Title: Sus scrofa A0A480SN35 – Titin

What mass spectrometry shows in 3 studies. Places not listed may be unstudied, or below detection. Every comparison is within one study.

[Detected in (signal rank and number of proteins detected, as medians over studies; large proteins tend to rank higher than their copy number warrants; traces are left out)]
* vocal fold; no. 6 of 1600 (1 study)
* heart; no. 17 of 1400 (1 study)
* sperm; no. 810 of 1300 (1 study)